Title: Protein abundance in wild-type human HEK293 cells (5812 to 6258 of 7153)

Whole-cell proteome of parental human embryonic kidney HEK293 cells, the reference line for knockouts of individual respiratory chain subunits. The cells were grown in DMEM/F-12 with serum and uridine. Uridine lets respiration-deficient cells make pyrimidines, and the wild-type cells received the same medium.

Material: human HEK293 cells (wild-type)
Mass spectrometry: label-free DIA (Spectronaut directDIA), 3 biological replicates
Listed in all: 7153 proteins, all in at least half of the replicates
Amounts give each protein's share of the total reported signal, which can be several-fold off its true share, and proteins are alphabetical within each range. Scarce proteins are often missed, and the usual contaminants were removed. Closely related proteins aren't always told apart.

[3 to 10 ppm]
ACAD8 [Q9UKU7]; ACTR5 [Q9H9F9]; ADGRG2 [Q8IZP9]; ADGRG6 [Q86SQ4]; AEBP2 [Q6ZN18]; AGAP1 [Q9UPQ3]; AGAP3 [Q96P47]; AKAP11 [Q9UKA4]; ALAS1 [P13196]; ALKBH7 [Q9BT30]; AMACR [Q9UHK6]; ANGEL2 [Q5VTE6]; ANKRD13A [Q8IZ07]; ANKRD27 [Q96NW4]; ANKRD40 [Q6AI12]; ANKRD49 [Q8WVL7]; ANO10 [Q9NW15]; ANTXR1 [Q9H6X2]; APOBEC3F [Q8IUX4]; ARB2A [Q8WUF8]; ARFIP2 [P53365]; ARHGAP18 [Q8N392]; ARHGAP19 [Q14CB8]; ARHGAP22 [Q7Z5H3]; ARHGAP29 [Q52LW3]; ASMTL [O95671]; ATF2 [P15336]; ATG12 [O94817]; ATP11A [P98196]; ATP13A3 [Q9H7F0].
ATP8A1 [Q9Y2Q0]; AVEN [Q9NQS1]; B4GALT1 [P15291]; B9D1 [Q9UPM9]; BAD [Q92934]; BET1L [Q9NYM9]; BIN3 [Q9NQY0]; BIRC2 [Q13490]; BLOC1S6 [Q9UL45]; BNIP2 [Q12982]; BPGM [P07738]; BTBD2 [Q9BX70]; BTRC [Q9Y297]; C1orf159 [Q96HA4]; C1orf21 [Q9H246]; C1orf226 [A1L170]; C2orf69 [Q8N8R5]; C6orf47 [O95873]; CA12 [O43570]; CABIN1 [Q9Y6J0]; CACNA2D2 [Q9NY47]; CAMK1D [Q8IU85]; CARNMT1 [Q8N4J0]; CASP2 [P42575]; CCDC77 [Q9BR77]; CCDC91 [Q7Z6B0]; CCM2 [Q9BSQ5]; CCNB2 [O95067]; CCNL2 [Q96S94]; CCNT1 [O60563].
CCP110 [O43303]; CDC25C [P30307]; CDC42SE2 [Q9NRR3]; CDH11 [P55287]; CDKN2C [P42773]; CENPE [Q02224]; CENPK [Q9BS16]; CENPP [Q6IPU0]; CEP135 [Q66GS9]; CEP350 [Q5VT06]; CEP41 [Q9BYV8]; CERS4 [Q9HA82]; CERS5 [Q8N5B7]; CHPF2 [Q9P2E5]; CIBAR1 [A1XBS5]; CLASRP [Q8N2M8]; CLMN [Q96JQ2]; CLSPN [Q9HAW4]; CMTM3 [Q96MX0]; COG3 [Q96JB2]; COMMD7 [Q86VX2]; COMTD1 [Q86VU5]; COPS9 [Q8WXC6]; CRACD [Q6ZU35]; CREM [Q03060]; CRTC3 [Q6UUV7]; CSRP1 [P21291]; CTIF [O43310]; CTTNBP2NL [Q9P2B4]; CYLD [Q9NQC7].
CYP2S1 [Q96SQ9]; DAB2 [P98082]; DCAF16 [Q9NXF7]; DCTD [P32321]; DCTN5 [Q9BTE1]; DDHD2 [O94830]; DDX12P/DDX11 [Q92771]; DENND10 [Q8TCE6]; DFFB [O76075]; DGCR2 [P98153]; DGKZ [Q13574]; DHX34 [Q14147]; DIPK2A [Q8NDZ4]; DLG5 [Q8TDM6]; DLX6 [P56179]; DNAH3 [Q8TD57]; DNAJC16 [Q9Y2G8]; DNAJC5 [Q9H3Z4]; DNTTIP1 [Q9H147]; DOCK1 [Q14185]; DOCK6 [Q96HP0]; DOP1B [Q9Y3R5]; DYM [Q7RTS9]; DYNC2LI1 [Q8TCX1]; EDARADD [Q8WWZ3]; EDRF1 [Q3B7T1]; EEF1AKMT2 [Q5JPI9]; EEF2K [O00418]; EIF1AD [Q8N9N8]; ELL [P55199].
ERCC6 [Q03468]; ESCO2 [Q56NI9]; ETFRF1 [Q6IPR1]; EXTL2 [Q9UBQ6]; EYA4 [O95677]; FAM118B [Q9BPY3]; FAM171A2 [A8MVW0]; FAM234A [Q9H0X4]; FANCA [O15360]; FAS [P25445]; FASTKD3 [Q14CZ7]; FBLN1 [P23142]; FBRSL1 [Q9HCM7]; FBXL18 [Q96ME1]; FBXO30 [Q8TB52]; FBXO9 [Q9UK97]; FGD4 [Q96M96]; FIRRM [Q9NSG2]; FIZ1 [Q96SL8]; FKBP1B [P68106]; FLCN [Q8NFG4]; FN1 [P02751]; FNDC3B [Q53EP0]; FOXA1 [P55317]; FURIN [P09958]; FUT11 [Q495W5]; GAB1 [Q13480]; GALNS [P34059]; GDAP1 [Q8TB36]; GDE1 [Q9NZC3].
GKAP1 [Q5VSY0]; GLCE [O94923]; GLT8D1 [Q68CQ7]; GOLGA1 [Q92805]; GON4L [Q3T8J9]; GPBP1 [Q86WP2]; GPC6 [Q9Y625]; GPM6B [Q13491]; GPRC5A [Q8NFJ5]; GSTT2B [P0CG30]; GTF2E2 [P29084]; GTF2H1 [P32780]; GTF2H2/GTF2H2C [Q13888]; HDAC6 [Q9UBN7]; HEATR5A [Q86XA9]; HECTD4 [Q9Y4D8]; HJURP [Q8NCD3]; HMCES [Q96FZ2]; HSD17B11 [Q8NBQ5]; IFT172 [Q9UG01]; IFT56 [A0AVF1]; IFT81 [Q8WYA0]; IGSF3 [O75054]; IKZF5 [Q9H5V7]; IL13RA1 [P78552]; IMPACT [Q9P2X3]; INPP5F [Q9Y2H2]; INPP5K [Q9BT40]; INTS12 [Q96CB8]; IQCB1 [Q15051].
ITPKC [Q96DU7]; ITPRIP [Q8IWB1]; JUND [P17535]; KCTD18 [Q6PI47]; KCTD3 [Q9Y597]; KDM5A [P29375]; KDM6A [O15550]; KIF3B [O15066]; KIFAP3 [Q92845]; KLF16 [Q9BXK1]; KLHL22 [Q53GT1]; KLHL42 [Q9P2K6]; KYAT1 [Q16773]; LAMA1 [P25391]; LAMB2 [P55268]; LARP1B [Q659C4]; LATS1 [O95835]; LBH [Q53QV2]; LENG1 [Q96BZ8]; LIG4 [P49917]; LMBR1L [Q6UX01]; LMTK2 [Q8IWU2]; LPCAT4 [Q643R3]; LPIN1 [Q14693]; LRCH1 [Q9Y2L9]; LRFN3 [Q9BTN0]; LRRC8A [Q8IWT6]; LRRC8D [Q7L1W4]; LRSAM1 [Q6UWE0]; LYSMD1 [Q96S90].
MADD [Q8WXG6]; MAGI3 [Q5TCQ9]; MAN2A2 [P49641]; MAP3K2 [Q9Y2U5]; MAP3K20 [Q9NYL2]; MAPK12 [P53778]; MARVELD1 [Q9BSK0]; MBIP [Q9NS73]; MED6 [O75586]; MEGF8 [Q7Z7M0]; MEIOC [A2RUB1]; MERTK [Q12866]; MET [P08581]; METTL5 [Q9NRN9]; MEX3A [A1L020]; MFSD8 [Q8NHS3]; MGAT5 [Q09328]; MIGA1 [Q8NAN2]; MINK1 [Q8N4C8]; MKLN1 [Q9UL63]; MOB3A [Q96BX8]; MSRA [Q9UJ68]; MSRB2 [Q9Y3D2]; MSX2 [P35548]; MTFMT [Q96DP5]; MTFR2 [Q6P444]; MTIF3 [Q9H2K0]; MTMR12 [Q9C0I1]; MTMR14 [Q8NCE2]; MTRF1L [Q9UGC7].
MTSS2 [Q765P7]; MVB12A [Q96EY5]; MYC [P01106]; MYCBP2 [O75592]; MYO5B [Q9ULV0]; N4BP1 [O75113]; NCKIPSD [Q9NZQ3]; NCOA7 [Q8NI08]; NDST1 [P52848]; NEDD4 [P46934]; NEPRO [Q6NW34]; NFAT5 [O94916]; NFIA [Q12857]; NFIC [P08651]; NFKB2 [Q00653]; NFKBIE [O00221]; NFRKB [Q6P4R8]; NHEJ1 [Q9H9Q4]; NLRX1 [Q86UT6]; NMU [P48645]; NOMO1 [Q15155]; NR2F2 [P24468]; NR3C1 [P04150]; NRSN2 [Q9GZP1]; NSUN6 [Q8TEA1]; NUB1 [Q9Y5A7]; NUDT15 [Q9NV35]; OPTN [Q96CV9]; OSBPL1A [Q9BXW6]; OSBPL2 [Q9H1P3].
OSTC [Q9NRP0]; OTULINL [Q9NUU6]; PAAT [Q9H8K7]; PACS1 [Q6VY07]; PARP12 [Q9H0J9]; PARP2 [Q9UGN5]; PASK [Q96RG2]; PCDHGC3 [Q9UN70]; PDE5A [O76074]; PDSS1 [Q5T2R2]; PEX16 [Q9Y5Y5]; PGAP6 [Q9HCN3]; PGS1 [Q32NB8]; PHF20 [Q9BVI0]; PI4K2B [Q8TCG2]; PIBF1 [Q8WXW3]; PIGN [O95427]; PKN3 [Q6P5Z2]; PKNOX1 [P55347]; PLXNA2 [O75051]; POLE2 [P56282]; PPM1E [Q8WY54]; PPP1R13L [Q8WUF5]; PPP1R35 [Q8TAP8]; PRKD2 [Q9BZL6]; PRKD3 [O94806]; PRPF40B [Q6NWY9]; PSEN2 [P49810]; PSMC3IP [Q9P2W1]; PUS7L [Q9H0K6].
PXDN [Q92626]; R3HDM1 [Q15032]; RAB27B [O00194]; RAB3B [P20337]; RAB6C [Q9H0N0]; RABGAP1L [Q5R372]; RAD51C [O43502]; RANBP10 [Q6VN20]; RANBP17 [Q9H2T7]; RAPGEF2 [Q9Y4G8]; RAPH1 [Q70E73]; RB1 [P06400]; RBM20 [Q5T481]; RBM47 [A0AV96]; RBSN [Q9H1K0]; RC3H1 [Q5TC82]; RECQL4 [O94761]; REEP4 [Q9H6H4]; RHBDD2 [Q6NTF9]; RHOBTB3 [O94955]; RICTOR [Q6R327]; RILPL1 [Q5EBL4]; RIPK2 [O43353]; RNF167 [Q9H6Y7]; RNF169 [Q8NCN4]; ROBO1 [Q9Y6N7]; RPP14 [O95059]; RPS6KB2 [Q9UBS0]; RRAGC [Q9HB90]; RTTN [Q86VV8].
RUNX3 [Q13761]; RUSC1 [Q9BVN2]; SALL2 [Q9Y467]; SAPCD2 [Q86UD0]; SCAP [Q12770]; SDC4 [P31431]; SDF2 [Q99470]; SEC22A [Q96IW7]; SEMA4C [Q9C0C4]; SEMA6A [Q9H2E6]; SERPINF1 [P36955]; SGMS2 [Q8NHU3]; SH3GL3 [Q99963]; SIN3B [O75182]; SIRT6 [Q8N6T7]; SIRT7 [Q9NRC8]; SIX1 [Q15475]; SLBP [Q14493]; SLC19A2 [O60779]; SLC25A32 [Q9H2D1]; SLC2A13 [Q96QE2]; SLC35E1 [Q96K37]; SLC37A3 [Q8NCC5]; SLC9A1 [P19634]; SMG7 [Q92540]; SMYD3 [Q9H7B4]; SNAP91 [O60641]; SNAPC4 [Q5SXM2]; SNRNP48 [Q6IEG0]; SNX13 [Q9Y5W8].
SNX30 [Q5VWJ9]; SNX7 [Q9UNH6]; SOS1 [Q07889]; SP2 [Q02086]; SP3 [Q02447]; SPAG1 [Q07617]; SPINDOC [Q9BUA3]; SPINT1 [O43278]; SPRYD7 [Q5W111]; SREBF2 [Q12772]; SRR [Q9GZT4]; SSNA1 [O43805]; STAT5B [P51692]; STING1 [Q86WV6]; STK11 [Q15831]; STX2 [P32856]; SUMF1 [Q8NBK3]; SUPT20H [Q8NEM7]; TADA2B [Q86TJ2]; TAF1 [P21675]; TAF3 [Q5VWG9]; TAOK2 [Q9UL54]; TBC1D10A [Q9BXI6]; TBC1D2B [Q9UPU7]; TBP [P20226]; TCF12 [Q99081]; TEFM [Q96QE5]; TENT4A [Q5XG87]; THBS1 [P07996]; TIAM1 [Q13009].
TLCD1 [Q96CP7]; TLK2 [Q86UE8]; TMBIM6 [P55061]; TMEM104 [Q8NE00]; TMEM132E [Q6IEE7]; TMEM248 [Q9NWD8]; TMEM35B [Q8NCS4]; TMEM63A [O94886]; TMEM68 [Q96MH6]; TNFRSF21 [O75509]; TNRC6A [Q8NDV7]; TOGARAM1 [Q9Y4F4]; TOPORS [Q9NS56]; TOR2A [Q5JU69]; TPRG1L [Q5T0D9]; TRAF3 [Q13114]; TRAF3IP1 [Q8TDR0]; TRIM13 [O60858]; TRIM2 [Q9C040]; TRIM41 [Q8WV44]; TRIM9 [Q9C026]; TRNAU1AP [Q9NX07]; TSC2 [P49815]; TSEN15 [Q8WW01]; TSPYL2 [Q9H2G4]; TTC33 [Q6PID6]; TTI2 [Q6NXR4]; TUBA4A [P68366]; TUBB3 [Q13509]; TUT7 [Q5VYS8].
TXNL4B [Q9NX01]; UBAP1 [Q9NZ09]; UBR1 [Q8IWV7]; UIMC1 [Q96RL1]; UPRT [Q96BW1]; USP30 [Q70CQ3]; USP34 [Q70CQ2]; USP42 [Q9H9J4]; USP6NL [Q92738]; VPS13D [Q5THJ4]; WDR59 [Q6PJI9]; WDR73 [Q6P4I2]; WRN [Q14191]; YAP1 [P46937]; YPEL5 [P62699]; ZBTB2 [Q8N680]; ZBTB39 [O15060]; ZDHHC14 [Q8IZN3]; ZFPL1 [O95159]; ZFYVE9 [O95405]; ZKSCAN8 [Q15776]; ZMYND11 [Q15326]; ZNF106 [Q9H2Y7]; ZNF507 [Q8TCN5]; ZNF574 [Q6ZN55]; ZNF800 [Q2TB10]; ZWILCH [Q9H900].